## DUF1780 domain-containing protein (PA14_58840) in Pseudomonas aeruginosa [A0A0H2ZFX9]

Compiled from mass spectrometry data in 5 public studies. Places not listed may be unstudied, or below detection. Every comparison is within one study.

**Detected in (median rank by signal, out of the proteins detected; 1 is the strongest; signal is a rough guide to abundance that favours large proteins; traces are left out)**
* cultured cells; #1500 of 2700 (4 studies, 1300 to 1900)

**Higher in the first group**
* Pseudomonas aeruginosa UCBPP-PA14 cells in MOPS minimal medium; nutrient-replete growth vs 48 h nitrogen starvation: 5.5-fold (n=4)
* Pseudomonas aeruginosa PA14 liquid cultures; 10 h vs 1 h of growth: 2.1-fold (n=4)